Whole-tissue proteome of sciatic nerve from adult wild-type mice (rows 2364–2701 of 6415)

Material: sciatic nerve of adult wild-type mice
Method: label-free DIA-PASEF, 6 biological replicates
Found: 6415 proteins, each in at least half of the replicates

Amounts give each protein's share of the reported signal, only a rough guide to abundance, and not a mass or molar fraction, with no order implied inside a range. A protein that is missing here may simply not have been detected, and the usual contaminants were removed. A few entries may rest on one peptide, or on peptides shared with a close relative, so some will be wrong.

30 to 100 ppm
symbol,accession
Abca6/Abca9,Q8K441
Abca8b,Q8K440
Abca9,Q8K449
Abcf1,Q6P542
Abr,Q5SSL4
Abracl,Q4KML4
Acbd5,Q5XG73
Acp6,Q8BP40
Acy3,Q91XE4
Adprs,Q8CG72
Agk,Q9ESW4
Ak2,Q9WTP6
Akap8,Q9DBR0
Aldh1a3,Q9JHW9
Aldh3b1,Q80VQ0
Amdhd2,Q8JZV7
Anks1a,P59672
Antxr2,Q6DFX2
Ap1s2,Q9DB50
Ap3b2,Q9JME5
Ap3d1,O54774
Apex1,P28352
Arhgap17,Q3UIA2
Arhgap31,A6X8Z5
Arhgap35,Q91YM2
Arhgef12,Q8R4H2
Arvcf,P98203
Atg5,Q99J83
Atg7,Q9D906
Atp5pf,P97450
Atp6v0c,P63082
Axl,Q00993
Bax,Q07813
Bckdha,P50136
Bzw1,Q9CQC6
C8g,Q8VCG4
C9,P06683
Cad,B2RQC6
Calca,Calca
Carm1,Q9WVG6
Cars1,Q9ER72
Cbx6,Q9DBY5
Ccdc92,Q8VDN4
Cd109,Q8R422
Cdc42bpa,Q3UU96
Cdh2,P15116
Chd6,A3KFM7
Chmp1b2,Q9CQD4
Chpt1,Q8C025
Clec10a,P49300
Clec2l,P0C7M9
Clstn1,Q9EPL2
Clybl,Q8R4N0
Cmtm6,Q9CZ69
Cnot1,Q6ZQ08
Comtd1,Q8BIG7
Copg2,Q9QXK3
Copz1,P61924
Crat,P47934
Crygs,O35486
Cryl1,Q99KP3
Csnk1d/Csnk1e,Q9DC28
Ctbp1/Ctbp2,O88712
Ctsa,P16675
Cyp20a1,Q8BKE6
Dab2,P98078
Dazap1,Q9JII5
Dctn6,Q9WUB4
Dhrs4,Q99LB2
Dhrs7b,Q99J47
Dnaja3,Q99M87
Dnaja4,Q9JMC3
Dnajc2,P54103
Dnajc8,Q6NZB0
Dnajc9,Q91WN1
Dop1b,Q3UHQ6
Dpm3,Q9D1Q4
Drg2,Q9QXB9
Dynlt1,P51807
Ebp,P70245
Edf1,Q9JMG1
Eif2s2,Q99L45
Eif3m,Q99JX4
Eif4e,P63073
Eif4g2,Q62448
Elmo1,Q8BPU7
Elp3,Q9CZX0
Emc1,Q8C7X2
Enpp1,P06802
Ephb2,P54763
Ephb4,P54761
Epm2aip1,Q8VEH5
Ergic1,Q9DC16
Exoc3,Q6KAR6
F3,P20352
Fa2h,Q5MPP0
Faf1,P54731
Fahd1,Q8R0F8
Fbp2,P70695
Fbxo6,Q9QZN4
Fbxo7,Q3U7U3
Fcgrt,Q61559
Fkbp5,Q64378
Fsd1,Q7TPM6
Gaa,P70699
Gapvd1,Q6PAR5
Gatd1,Q8BFQ8
Gcat,O88986
Gga1,Q8R0H9
Ggps1,Q9WTN0
Ghitm,Q91VC9
Glb1,P23780
Gmpr,Q9DCZ1
Gnaz,O70443
Golph3,Q9CRA5
Gorasp2,Q99JX3
Gpcpd1,Q8C0L9
Gphn,Q8BUV3
Gpr107,Q8BUV8
Gpx7,Q99LJ6
Gsk3a/Gsk3b,Q2NL51
Gstt2,Q61133
Gys1,Q9Z1E4
Hbs1l,Q69ZS7
Hcfc1,Q61191
Hexa,P29416
Hhatl,Q9D1G3
Hmcn2,A2AJ76
Hnrnpa0,Q9CX86
Hsdl2,Q2TPA8
Hspa12b,Q9CZJ2
Htt,P42859
Iars1,Q8BU30
Ier3ip1,Q9CR20
Ifit3,Q64345
Ifitm3,Q9CQW9
Igbp1,Q61249
Igfbp6,P47880
Igk-V19-17,Igk-V19-17
Ilf2,Q9CXY6
Ilf3,Q9Z1X4
Impact,O55091
Impdh2,P24547
Inf2,Q0GNC1
Inpp5a,Q7TNC9
Ist1,Q9CX00
Itga2,Q62469
Itm2b,O89051
Itprid2,Q922B9
Kdsr,Q6GV12
Klhl41,A2AUC9
Kpna4,O35343
L2hgdh,Q91YP0
Lamtor4,Q8CF66
Larp1,Q6ZQ58
Lgals8,Q9JL15
Lman1,Q9D0F3
Lnpk,Q7TQ95
Lrpap1,P55302
Lrpprc,Q6PB66
Lsp1,P19973
Ltf,P08071
Man2c1,Q91W89
Map2k2,Q63932
Map2k3/Map2k6,O09110
Mars1,Q68FL6
Mbnl1,Q9JKP5
Mical3,Q8CJ19
Mien1,Q9CQ86
Mindy2,Q6PDI6
Mmut,P16332
Mpc2,Q9D023
Msln,Q61468
Mvb12b,Q6KAU4
Mxra7,Q9CZH7
Myo1e,E9Q634
Myo9b,Q9QY06
Nbea,Q9EPN1
Nceh1,Q8BLF1
Nck2,O55033
Ncln,Q8VCM8
Ncs1,Q8BNY6
Ncstn,P57716
Ndufb1,P0DN34
Necap2,Q9D1J1
Nek9,Q8K1R7
Nenf,Q9CQ45
Nln,Q91YP2
Nme3,Q9WV85
Nomo1,Q6GQT9
Nop56,Q9D6Z1
Nras,P08556
Nrip2,Q9JHR9
Nt5c2,Q3V1L4
Nucks1,Q80XU3
Nudt21,Q9CQF3
Nup85,Q8R480
Ociad1,Q9CRD0
Osbp,Q3B7Z2
Padi2,Q08642
Palld,Q9ET54
Pcbd2,Q9CZL5
Pcbp4,P57724
Pde1c,Q64338
Pde6d,O55057
Pdgfrb,P05622
Pdk3,Q922H2
Pdpk1,Q9Z2A0
Phkg1,P07934
Phlda3,Q9WV95
Phldb1,Q6PDH0
Pitrm1,Q8K411
Pld1,Q9Z280
Pld3,O35405
Plekhd1,B2RPU2
Plekhf1,Q3TB82
Plgrkt,Q9D3P8
Plscr4,P58196
Pltp,P55065
Pml,Q60953
Poldip2,Q91VA6
Ppp2r2d,Q925E7
Ppp2r5c,Q60996
Prkag1,O54950
Prpf8,Q99PV0
Psmd8,Q9CX56
Ptdss1,Q99LH2
Ptpdc1,Q6NZK8
Qars1,Q8BML9
Qprt,Q91X91
Qsox1,Q8BND5
Rab11fip5,Q8R361
Rab34,Q64008
Rab3d,P35276
Rae1,Q8C570
Raf1,Q99N57
Raly,Q64012
Rap2b,P61226
Rbck1,Q9WUB0
Rbm14,Q8C2Q3
Rela,Q04207
Rmdn3,Q3UJU9
Rnf214,Q8BFU3
Rnps1,Q99M28
Rock2,P70336
Rp2,Q9EPK2
Rpl10,Q6ZWV3
Rpl36,P47964
S100a1,P56565
Sae1,Q9R1T2
Sarm1,Q6PDS3
Scamp2,Q9ERN0
Scamp3,O35609
Scara5,Q8K299
Scarb2,O35114
Sec61g,P60060
Selenof,Q9ERR7
Serpina3m,Q03734
Sf3a1,Q8K4Z5
Shmt2,Q9CZN7
Shroom2,A2ALU4
Shtn1,Q8K2Q9
Slc7a14,Q8BXR1
Slmap,Q3URD3
Smad2,Q62432
Smarcc2,Q6PDG5
Smarce1,O54941
Smc1a,Q9CU62
Snap23,O09044
Snap47,Q8R570
Snrpa,Q62189
Snx4,Q91YJ2
Soga3,Soga3
Spag9,Q58A65
Spast,Q9QYY8
Spcs1,Q9D958
Spcs3,Q6ZWQ7
Srgap2,Q91Z67
Srsf4,Q8VE97
Stat5a/Stat5b,P42230
Stbd1,Q8C7E7
Steap4,Q923B6
Stk24,Q99KH8
Stk38l,Q7TSE6
Stoml2,Q99JB2
Ston1,Q8CDJ8
Strip1,Q8C079
Strn,O55106
Stt3a,P46978
Stt3b,Q3TDQ1
Stub1,Q9WUD1
Stxbp5,Q8K400
Stxbp5l,Q5DQR4
Sumo1,P63166
Synpo,Q8CC35
Sypl1,O09117
Tbc1d15,Q9CXF4
Tbc1d4,Q8BYJ6
Tbc1d5,Q80XQ2
Tcof1,O08784
Tesc,Q9JKL5
Th,P24529
Tlcd3b,Q7TNV1
Tmed2,Q9R0Q3
Tmed5,Q9CXE7
Tmx1,Q8VBT0
Tmx2,Q9D710
Tmx4,Q8C0L0
Tnc,Q80YX1
Tnnc1,P19123
Tnr,Q8BYI9
Tpp2,Q64514
Trappc5,Q9CQA1
Ttyh1,Q9D3A9
Twf2,Q9Z0P5
U2af2,P26369
Ube2i,P63280
Ube3c,Q80U95
Ubl4a,P21126
Ubl5,Q9EPV8
Ubr4,A2AN08
Ufm1,P61961
Upf1,Q9EPU0
Urod,P70697
Usp7,Q6A4J8
Vamp5,Q9Z2P8
Vasp,P70460
Vbp1,P61759
Vps16,Q920Q4
Vps36,Q91XD6
Vps53,Q8CCB4
Wasl,Q91YD9
Wdr44,Q6NVE8
Wfs1,P56695
Wipi2,Q80W47
Zc3h15,Q3TIV5
Zfyve19,Q9DAZ9
Zmpste24,Q80W54